RING1 and YY1-binding protein (RYBP) in Homo sapiens [Q8N488]

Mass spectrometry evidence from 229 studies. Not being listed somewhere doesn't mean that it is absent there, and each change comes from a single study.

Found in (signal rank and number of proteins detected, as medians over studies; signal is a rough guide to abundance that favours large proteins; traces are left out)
* chorionic villus  #150 of 680 (1 study)
* MelJuso cells  #920 of 3400 (1 study)
* mammary xenograft tumor (Homo sapiens with Mus musculus)  #1500 of 8100 (1 study)
* 451Lu cells  #1300 of 4000 (1 study)
* PEO1 cells  #1700 of 6300 (1 study)
* exocrine pancreas  #2200 of 6700 (1 study)
* pancreatic islets  #2300 of 6900 (1 study)
* hematopoietic stem cells  #1700 of 3500 (1 study)
* embryoid bodies  #2600 of 7200 (1 study)
* RD cells  #2200 of 5100 (1 study)
* hESC-derived organoids  #2700 of 7200 (1 study)
* trophectoderm-like cells  #3000 of 8600 (1 study)
* NCI-H929 cells  #3000 of 8500 (1 study)
* OCI cells  #1800 of 2900 (1 study)
* kidney organoids  #2000 of 3500 (1 study)
* CHME3 cells  #2100 of 3800 (1 study)
* HSMM-C3 cells  #2300 of 4100 (1 study)
* CD34+ hematopoietic stem/progenitor cells  #3000 of 7000 (1 study)
* induced pluripotent stem cells  #3100 of 7300 (9 studies, middle half 2600 to 4000)
* VCaP cells  #3000 of 7100 (1 study)
* RCC4 cells  #2900 of 6300 (1 study)
* MV4-11 cells  #3100 of 7400 (1 study)
* BT-20 cells  #3400 of 8100 (1 study)
* SeAx cells  #2300 of 3500 (1 study)
* ChiPS4 cells  #2400 of 3900 (1 study)
* KM12 cells  #2500 of 4300 (1 study)
* mammary epithelial and breast cancer cell lines  #2500 of 4300 (1 study)
* pluripotent stem cells  #2900 of 5600 (1 study)
* naive pluripotent stem cells  #2500 of 4300 (1 study)
* embryonic stem cells  #3500 of 8100 (4 studies, 2400 to 5200)
* AML cells  #3000 of 6000 (1 study)
* RKO cells  #3300 of 7100 (2 studies, 2900 to 3800)
* SEM cells  #3600 of 8100 (1 study)
* prostate cancer organoids  #3300 of 7100 (1 study)
* Ishikawa cells  #3300 of 6800 (1 study)
* mesenchymal stem cells  #3500 of 7500 (1 study)
* RH36 cells  #2600 of 4300 (1 study)
* HPAC cells  #3200 of 6100 (1 study)
* U2OS cells  #3500 of 7500 (6 studies, 2700 to 7000)
* T-ALL cells  #3500 of 7500 (1 study)
* monocyte-derived mature dendritic cells  #2600 of 3800 (1 study)
* K029A cells  #3400 of 6600 (1 study)
* A549-ACE2 cells  #3300 of 6300 (1 study)
* iPSC-derived cardiomyocytes  #4400 of 11000 (1 study)
* monocytes  #2600 of 3900 (1 study)
* A549-ACE2 cells (Homo sapiens with Severe acute respiratory syndrome coronavirus 2)  #3300 of 6300 (1 study)
* HEL cells  #3100 of 5500 (1 study)
* mature monocyte-derived dendritic cells  #2600 of 3800 (1 study)
* microglia  #3600 of 7200 (1 study)
* NT2-D1 cells  #3000 of 4800 (1 study)
* neural progenitor cells  #3200 of 5700 (1 study)
* monocyte-derived mature dendritic cells (Homo sapiens with Human alphaherpesvirus 2)  #2700 of 3800 (1 study)
* tumor  #3400 of 6200 (1 study)
* AMO-1 cells  #3200 of 5300 (1 study)
* SUM159PT cells  #3700 of 7200 (1 study)
* trophoblast stem cells  #3200 of 5200 (2 studies, 2600 to 3700)
* SK-N-BE(2) cells  #3800 of 7600 (1 study)
* SK-MEL-28 cells  #4600 of 11000 (1 study)
* head and neck squamous cell carcinoma tumor  #4200 of 9200 (1 study)
* intermediate monocytes  #2800 of 4100 (1 study)
* neurons  #3400 of 5800 (1 study)
* Kasumi-1 cells  #2900 of 4200 (1 study)
* JJN-3 cells  #4200 of 8400 (1 study)
* CD4+ T cells  #4000 of 7700 (2 studies, 3000 to 5000)
* BT-549 cells  #3900 of 7500 (1 study)
* THP-1 cells  #3600 of 6200 (4 studies, 2900 to 4100)
* HT-29 cells  #3800 of 6800 (1 study)
* AGS cells  #3400 of 5200 (2 studies, 3200 to 3500)
* LPS141 cells  #3900 of 6600 (1 study)
* ERα-CALUX cells  #3300 of 4700 (1 study)
* Jurkat cells  #4000 of 6800 (7 studies, 1300 to 4600)
* HFFF-TERT fibroblasts (Homo sapiens with Human betaherpesvirus 5)  #4200 of 7800 (1 study)
* KM12L4a cells  #3600 of 5600 (1 study)
* MDA-MB-231 cells  #3700 of 5900 (3 studies, 3600 to 6300)
* midbrain organoids  #3900 of 6300 (1 study)
* N/TERT-1 keratinocytes  #4100 of 6900 (1 study)
* HAP1 cells  #4100 of 7100 (5 studies, 3800 to 4500)
* double-positive cells  #3700 of 5800 (1 study)
* LM2 cells  #4200 of 7100 (1 study)
* NCI-H1568 cells  #4200 of 7200 (1 study)
* RC-K8 cells  #4400 of 7800 (1 study)
* DKFZ-BT66 cells  #3800 of 5700 (1 study)
* fibroblasts (Homo sapiens with human cytomegalovirus)  #4100 of 6600 (1 study)
* HEK293T cells  #4200 of 7000 (11 studies, middle half 3600 to 4700)
* A375 cells  #4600 of 8100 (3 studies, 1500 to 5500)
* MM.1S cells  #4400 of 7600 (2 studies, 4000 to 4900)
* K562 cells  #4300 of 7300 (5 studies, 1900 to 5100)
* H460 cells  #4100 of 6500 (1 study)
* HEK293 cells  #4300 of 7100 (14 studies, middle half 3100 to 4800)
* SET-2 cells  #3900 of 5900 (1 study)
* SH-SY5Y cells  #4700 of 8400 (6 studies, 3600 to 6500)
* UT-7 cells  #3900 of 5900 (1 study)
* choroid plexus organoids  #4100 of 6300 (1 study)
* memory T cells  #3800 of 5500 (1 study)
* lymphoma cell lines  #4900 of 9100 (1 study)
* T-REx-293 cells  #4900 of 8900 (1 study)
* PC-3 cells  #4400 of 7000 (2 studies, 3500 to 5200)
* foreskin fibroblasts  #4400 of 7200 (1 study)
* HEL92.1.7 cells  #4000 of 5800 (1 study)
* luminal progenitor cells  #4000 of 5800 (1 study)
* KBM-7 cells  #4600 of 7500 (1 study)
* ARPE-19 cells  #4800 of 8300 (1 study)
* HT-1080 cells  #5000 of 8900 (1 study)
* SW480 cells  #4800 of 8200 (2 studies, 4600 to 5100)
* cervical squamous cell carcinoma cells  #4300 of 6300 (1 study)
* KG-1a cells  #4200 of 6000 (1 study)
* lung  #5100 of 8800 (1 study)
* osteoblasts  #4600 of 7100 (1 study)
* HCT116 cells  #4900 of 7800 (5 studies, 1400 to 5300)
* fibroblasts (Homo sapiens with Murine respirovirus)  #4700 of 7300 (1 study)
* fibroblasts (Homo sapiens with Human betaherpesvirus 5)  #4600 of 6900 (1 study)
* Calu-3 cells (Homo sapiens with Severe acute respiratory syndrome coronavirus 2)  #4800 of 7400 (1 study)
* metastatic pancreatic ductal adenocarcinoma tumor  #4600 of 7000 (1 study)
* iPSC-derived retinal pigment epithelium  #4800 of 7600 (1 study)
* fibroblasts  #4800 of 7300 (1 study)
* cardiac organoids  #4500 of 6600 (1 study)
* iPSC-derived astrocytes (Homo sapiens with JC polyomavirus)  #4900 of 7600 (1 study)
* articular chondrocytes  #4800 of 7200 (1 study)
* prostate cancer cells  #5500 of 9600 (1 study)
* iPSC-derived neural cells  #5100 of 8300 (1 study)
* HaCaT cells (Homo sapiens with Human alphaherpesvirus 1)  #4600 of 6600 (1 study)
* NALM-6 cells  #5100 of 8100 (1 study)
* HepG2 cells  #5100 of 8000 (4 studies, 4100 to 5700)
* SW620 cells  #5100 of 7900 (1 study)
* lentoid bodies  #5400 of 8700 (1 study)
* MEL202 R625G-DEG cells  #5100 of 7900 (1 study)
* U937 cells  #4900 of 7300 (1 study)
* LP-1 cells  #5200 of 8100 (1 study)
* colon organoids  #5000 of 7400 (1 study)
* OVCAR-3 cells  #5100 of 7300 (1 study)
* LS180 cells  #6200 of 11000 (1 study)
* H441 cells  #5200 of 7600 (1 study)
* mobilized peripheral blood CD34+ cells  #5500 of 8300 (1 study)
* SNU-C5 cells  #5400 of 8000 (1 study)
* MCF-7 cells  #5400 of 7800 (3 studies, 3500 to 5600)
* SNU-C5 cells (Homo sapiens with Escherichia coli)  #5900 of 9100 (1 study)
* OPM-2 cells  #5700 of 8100 (1 study)
* Merkel cell carcinoma xenograft tumor (Homo sapiens with Mus musculus)  #6500 of 11000 (1 study)
* MIA PaCa-2 cells  #5900 of 8600 (1 study)
* kidney tubular epithelial cells  #6200 of 9200 (1 study)
* Huh7 cells  #6300 of 9500 (2 studies, 5500 to 7000)

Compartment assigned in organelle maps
* nucleus  NCI-H1568 cells, NCI-H2009 cells, NCI-H727 cells, HEK293 cells
* nucleosol  HCC827 cells, MCF7 cells, NCI-H322 cells

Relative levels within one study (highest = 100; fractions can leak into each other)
* haematopoietic and lymphoid cancer cell lines 100, autonomic ganglia cancer cell lines 82, prostate cancer cell lines 78, endometrium cancer cell lines 65, down to biliary tract cancer cell lines 29
* SK-BR-3 cells 100, HCC1954 cells 95, LCC2 cells 87, HCC1569 cells 80, down to HCC70 cells 54
* BT-20 cells 100, HCC1419 cells 87, MCF7 cells 59, CAL-51 cells 53, down to MDA-MB-157 cells 37
* MDA-MB-453 cells 100, SUM185PE cells 92, BT-549 cells 52, MDA-MB-231 cells 50, down to HCC1599 cells 35
* induced pluripotent stem cells 100, embryoid bodies 98, foreskin fibroblasts 46
* induced pluripotent stem cells 100, RKO cells 69, HT-29 cells 44
* embryoid bodies 100, embryonic stem cells 69, foreskin fibroblasts 40
* KOPN-8 cells 100, Kasumi-10 cells 55, TMD5 cells 40, RPMI-8402 cells 39, down to MN-60 cells 16
* U2OS cells 100, HEK293T cells 67, RPE1 cells 55, HCT116 cells 50
* HPAC cells 100, MIA PaCa-2 cells 10, Panc 10.05 cells 6, SW1990 cells 3, down to PANC-1 cells 2
* fractions of neural stem cells: nucleus 100, whole 21, cytosol 14
* MOLM-16 cells 100, K562 cells 19, NOMO-1 cells 13

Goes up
* human A549 cells | NS1 G184R vs NS1 G184 virus (F103/M106 background) | quantified only in FM G184R (n=6)
* primary B cells isolated from human peripheral blood and cultured | EBV infection (7 days) vs uninfected | 1.4× (n=3)
* primary B cells isolated from human peripheral blood and cultured | EBV infection (14 days) vs uninfected | 1.5× (n=3)
* primary chronic lymphocytic leukemia B cells from peripheral blood of patients, cultured ex vivo | 48 h after BCR stimulation vs before stimulation | quantified only in 48 h (n=6)
* embryoid bodies differentiated from human HS980 embryonic stem cells vs human HS980 embryonic stem cells | embryoid body differentiation vs undifferentiated stem cells | 1.4× (n=3)
* human EW-22 Ewing sarcoma cells with doxycycline-inducible EWSR1-FLI1 shRNA | doxycycline-induced EWSR1-FLI1 knockdown vs untreated | 1.7× (n=3)
* patient-derived GNS166 glioma stem cells cultured as adherent neural stem cell cultures | 5 µM FRB44 vs untreated | 2.8× (n=4)
* patient-derived GNS166 glioma stem cells cultured as adherent neural stem cell cultures | 5 µM FRB56 vs untreated | 3.6× (n=4)
* human HEK293 wild-type cells | hypoxia (1% O2, 1 week) vs normoxia (21% O2) | 1.7× (n=3)
* human HEK293T cells | chronic heat stress 39 °C for 4 days vs 37 °C, wild type | 1.6× (n=3)
* human HEK293T cells | miR-34a vs negative control siRNA | 1.3× (n=5)
* human induced pluripotent stem cells 201B7 vs human dermal fibroblasts HDF1388 in culture | iPSC 201B7 vs parental dermal fibroblasts | 2.4× (n=3)
* human Ff-I01 iPSCs differentiated into hepatocyte-like cells in 2D culture | day 4 of differentiation vs day 0 iPSCs | 1.9× (n=2)
* IL-2 expanded human MAIT cells isolated from blood and cultured | stimulation (anti-CD3/CD28, IL-12, IL-18, 18 h) vs IL-2 only | 1.6× (n=4)
* human OCI-Ly8 diffuse large B cell lymphoma cells | DOT1L inhibitor plus EZH2 inhibitor vs DMSO | 1.8× (n=4)
* human SEM B-cell acute lymphoblastic leukemia cells carrying an auxin-inducible degron on CTCF | CTCF degradation by IAA (48 h) vs untreated | 1.4× (n=3)
* human SH-SY5Y neuroblastoma cells | differentiated vs undifferentiated, wild type | quantified only in Diff WT (n=3)
* human SK-N-BE2 neuroblastoma cells | VZV infection (48 h) vs uninfected | 1.6× (n=12)

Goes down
* human A549 lung adenocarcinoma cells | bleomycin (60 ug/mL, 72 h) vs DMSO control | 1.6× (n=5)
* human clear cell renal cell carcinoma (ccRCC) cell line cells | STBD1 siRNA knockdown vs control siRNA | 1.5× (n=3)
* human gingival fibroblasts cultured in vitro | HSV-1 infection 36 h vs 0 h | 3.2× (n=3)
* human gingival fibroblasts cultured in vitro | HSV-1 infection 48 h vs 0 h | 3.9× (n=3)
* human gingival fibroblasts cultured in vitro | HSV-1 infection 72 h vs 0 h | 2.6× (n=3)
* H9 human embryonic stem cells differentiating into induced neurons by NGN2 induction | day 4 vs day 0 of neuronal differentiation | 1.3× (n=2)
* H9 human embryonic stem cells differentiating into induced neurons by NGN2 induction | day 6 vs day 0 of neuronal differentiation | 1.6× (n=2)
* H9 human embryonic stem cells differentiating into induced neurons by NGN2 induction | day 8 vs day 0 of neuronal differentiation | 1.6× (n=2)
* H9 human embryonic stem cells differentiating into induced neurons by NGN2 induction | day 10 vs day 0 of neuronal differentiation | 2× (n=2)
* H9 human embryonic stem cells differentiating into induced neurons by NGN2 induction | day 12 vs day 0 of neuronal differentiation | 2.7× (n=2)
* human iPSC-derived cells carrying doxycycline-inducible NGN2, cultured feeder-free | day 7 of neuronal induction vs undifferentiated iPSCs | 2.9× (n=3)
* human iPSC-derived cells carrying doxycycline-inducible NGN2, cultured feeder-free | day 14 of neuronal induction vs undifferentiated iPSCs | 5.4× (n=3)
* human iPSC-derived endothelial cells vs human induced pluripotent stem cells | iPSC-derived endothelial cells (day 21) vs undifferentiated iPSCs | 8.3× (n=3)
* human induced pluripotent stem cells differentiated into keratinocytes in culture | day 17 of differentiation vs day 0 | 1.8× (n=5)
* human KOLF2.1J iPSCs differentiated into neurons in culture | day 7 of neuronal differentiation vs undifferentiated iPSCs | 3.6× (n=5)
* human KOLF2.1J iPSCs differentiated into neurons in culture | day 10 of neuronal differentiation vs undifferentiated iPSCs | 3.8× (n=5)
* human KOLF2.1J iPSCs differentiated into neurons in culture | day 14 of neuronal differentiation vs undifferentiated iPSCs | 4.7× (n=5)
* human KOLF2.1J iPSCs differentiated into neurons in culture | day 21 of neuronal differentiation vs undifferentiated iPSCs | 6.7× (n=5)
* human KOLF2.1J iPSCs differentiated into neurons in culture | day 28 of neuronal differentiation vs undifferentiated iPSCs | 5.2× (n=5)
* human Ff-I01 iPSCs differentiated into hepatocyte-like cells in 2D culture | day 11 of differentiation vs day 0 iPSCs | 1.3× (n=3)
* human Ff-I01 iPSCs differentiated into hepatocyte-like cells in 2D culture | day 13 of differentiation vs day 0 iPSCs | 1.7× (n=3)
* human Ff-I01 iPSCs differentiated into hepatocyte-like cells in 2D culture | day 17 of differentiation vs day 0 iPSCs | 2.4× (n=2)
* human Ff-I01 iPSCs differentiated into hepatocyte-like cells in 2D culture | day 21 of differentiation vs day 0 iPSCs | 3.2× (n=3)
* human K029A melanoma cells | chronic BRAF-inhibitor resistant vs parental, both DMSO-treated | 1.4× (n=3)
* human KM-12 colorectal cancer cells | 100 nM CG-428 (2 h) vs DMSO | 1.5× (n=3)
* human MDA-MB-231 breast cancer cells | palbociclib (7 days) vs DMSO, in serum-containing medium | 1.3× (n=2)
* human MDA-MB-231 breast cancer cells | palbociclib (7 days) vs DMSO, serum-free medium for the last 24 h | 1.4× (n=3)
* human MDA-MB-231 breast cancer cells | WEHI-092 (6 h) vs DMSO | 1.6× (n=5)
* human OMM2.5 uveal melanoma cells expressing Cas9 with a doxycycline-inducible CDS2 sgRNA | doxycycline-induced CDS2 knockout vs DMSO vehicle | 1.6× (n=3)
* human RPE1 cells arrested in G1 with palbociclib | palbociclib alone (enlarged) vs palbociclib plus Torin1 for 6 days | 1.6× (n=3)
* human RPE1 cells arrested in G1 with palbociclib | enlarged cells vs contact-inhibited cells, both in palbociclib for 6 days | 2× (n=3)
* in vitro differentiated human SGBS adipocytes | 10 µM TBBPA vs DMSO (8 days) | 1.9× (n=4)
* in vitro differentiated human SGBS adipocytes | 10 µM TCBPS vs DMSO (8 days) | 2.6× (n=4)
* intact dorsal forebrain-enriched telencephalic organoids grown from human H9 embryonic stem cells | day 90 vs day 60 | 1.4× (n=3)
* PMA-differentiated human THP-1 macrophages | MVA infection (12 h) vs mock-infected (12 h) | 1.5× (n=2)
* PMA-differentiated human THP-1 macrophages | MVA infection with cytosine arabinoside (12 h) vs mock-infected (12 h) | 1.4× (n=2)
* trophoblast organoids derived from human trophoblast stem cells | BAP1 overexpression vs control | 1.5× (n=3)
* human U251 glioblastoma cells under continuous temozolomide treatment | temozolomide for 10 days vs untreated | 1.7× (n=5)
* chromatin fraction of human U2OS cells | H2O2 (60 min) vs untreated | 3.6× (n=4)
* human WERI-RB1 retinoblastoma cells | etoposide-resistant WERI-ETOR vs parental WERI-RB1 | 3.2× (n=5)

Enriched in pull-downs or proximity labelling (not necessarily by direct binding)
* anti-RING1B pull-downs from human fibroblasts vs anti-IgG pull-downs from human fibroblasts | RING1B pull-down vs IgG control, cycling cells | quantified only in Cycling RING1B (n=3)
* anti-RING1B pull-downs from human fibroblasts vs anti-IgG pull-downs from human fibroblasts | RING1B pull-down vs IgG control, quiescent cells | quantified only in Quiescent RING1B (n=3)
* chromatin immunoprecipitates from doxycycline-induced human H9-TCF7L1 embryonic stem cells | anti-FLAG (FLAG-TCF7L1) pull-down vs IgG control | quantified only in FLAG-TCF7L1 (n=3)
* streptavidin-bead pull-downs from human HEK293T cell lysate | nucleosome pull-down vs empty beads | quantified only in nucleosome (n=3)
* anti-GFP pull-downs from human K562 cells | GFP-USP7 pull-down vs GFP alone | quantified only in GFP-USP7 (n=3)

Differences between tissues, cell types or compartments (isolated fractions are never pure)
* Homo sapiens CD4+ T cells | nucleus vs cytosol, resting cells | 1.9× higher (n=3)
* Homo sapiens | fibroblasts vs iPSCs | 2.2× lower (n=3)
* Homo sapiens | foreskin fibroblasts vs HS980 embryonic stem cells | 1.7× lower (n=3)
* Homo sapiens HEK293F cells | nuclear fraction vs cytoplasmic fraction | 12× higher (n=4)
* Homo sapiens | HT-29 cells vs iPSCs | 2.3× lower (n=3)
* human neural stem cells | nucleus vs whole cell input | 4.7× higher (n=4)
* human neural stem cells | nucleus vs cytosol | 7.1× higher (n=4)
* Homo sapiens | RKO cells vs iPSCs | 1.5× lower (n=3)

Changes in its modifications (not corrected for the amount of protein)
* S101 phosphorylation (Q8N488): human RPE1 epithelial cells | DYRK1B-SFB overexpression (doxycycline, 36 h) vs DYRK1B control line | 2.4× lower (n=2)
* S123 phosphorylation (Q8N488): human skin-derived mast cells cultured from skin | SCF (8 min) vs untreated | 2.1× lower (n=3)
* S123 phosphorylation (Q8N488): human skin-derived mast cells cultured from foreskin tissue | SCF (8 min) vs untreated | 2.1× lower (n=3)
* S127 phosphorylation (Q8N488): human OVCAR5 ovarian cancer cells | cisplatin for 24 h vs untreated, V5 control cells | 2.4× higher (n=4)
* S127 phosphorylation (Q8N488): human OVCAR5 ovarian cancer cells | cisplatin for 24 h vs untreated, V5-CT45 cells | 2× higher (n=4)
* S130 phosphorylation (Q8N488): human OVCAR5 ovarian cancer cells | cisplatin for 24 h vs untreated, V5 control cells | 2.3× higher (n=4)
* S130 phosphorylation (Q8N488): human OVCAR5 ovarian cancer cells | cisplatin for 24 h vs untreated, V5-CT45 cells | 1.7× higher (n=4)
* S201 phosphorylation (Q8N488): human DLD-1 cells | 10% serum (10 min) vs untreated | 18× lower (n=4)
* S201 phosphorylation (Q8N488): human HepG2 cells | 10% serum (10 min) vs untreated | 2.5× lower (n=4)
* S214 phosphorylation (Q8N488): human OVCAR5 ovarian cancer cells | cisplatin for 24 h vs untreated, V5 control cells | 1.8× higher (n=4)
* S214 phosphorylation (Q8N488): human OVCAR5 ovarian cancer cells | cisplatin for 24 h vs untreated, V5-CT45 cells | 2.9× higher (n=4)
* S227 phosphorylation (Q8N488): human OVCAR5 ovarian cancer cells | cisplatin for 24 h vs untreated, V5-CT45 cells | quantified only in CT45 untreated (n=4)
* S227 phosphorylation (Q8N488): human retinal pigment epithelial cells | USP7 inhibitor (2 h) vs untreated | 1.5× lower (n=3)
* S227 phosphorylation (Q8N488): human retinal pigment epithelial cells | USP7 inhibitor (4 h) vs untreated | 1.6× lower (n=2)
* S227 phosphorylation (Q8N488): human retinal pigment epithelial cells | okadaic acid vs untreated | 1.6× lower (n=3)
* S227 phosphorylation (Q8N488): human RPE-1 retinal pigment epithelial cells | DYRK1A(WT)-SFB overexpression vs parental | 2.1× lower (n=4)
* S227 phosphorylation (Q8N488): human RPE-1 retinal pigment epithelial cells | kinase-dead DYRK1A(K188R)-SFB vs wild-type DYRK1A-SFB overexpression | 3.1× higher (n=4)
* S227 phosphorylation (Q8N488): human pluripotent stem cells differentiating into cerebral organoids | 8 days vs 0 min of differentiation | 1.5× lower (n=4)
* S59 phosphorylation (Q8N488): human skin-derived mast cells cultured from skin | SCF (8 min) vs untreated | quantified only in SCF 8 min (n=3)
* S99 phosphorylation (Q8N488): human 5637 bladder cancer cells | hypoxia and glucose deprivation vs normoxia and glucose-replete | 2.3× lower (n=3)
* S99 phosphorylation (Q8N488): human OVCAR5 ovarian cancer cells | cisplatin for 24 h vs untreated, V5-CT45 cells | quantified only in CT45 untreated (n=4)
* S99 phosphorylation (Q8N488): human PANC-1 pancreatic carcinoma cells | vvDD-IL2 vaccinia virus infection vs mock | 1.3× lower (n=4)
* S99 phosphorylation (Q8N488): human retinal pigment epithelial cells | USP7 inhibitor (4 h) vs untreated | 1.4× lower (n=2)
* S99 phosphorylation (Q8N488): human retinal pigment epithelial cells | okadaic acid vs untreated | 1.4× lower (n=3)
* S99 phosphorylation (Q8N488): human pluripotent stem cells differentiating into cerebral organoids | 8 days vs 0 min of differentiation | 1.8× lower (n=4)
* T215 phosphorylation (Q8N488): human RPE1 epithelial cells | DYRK1B-SFB overexpression (doxycycline, 36 h) vs DYRK1B control line | 2.1× higher (n=2)
* T215 phosphorylation (Q8N488): differentiated human SGBS adipocytes at day 12 | 2 µM rosiglitazone vs solvent control | quantified only in solvent (n=4)
* T215 phosphorylation (Q8N488): differentiated human SGBS adipocytes at day 12 vs human SGBS preadipocytes | differentiated adipocytes (solvent) vs preadipocytes | 2.8× higher (n=4)
* T215 phosphorylation (Q8N488): human pluripotent stem cells differentiating into cerebral organoids | 4 days vs 0 min of differentiation | 1.6× lower (n=4)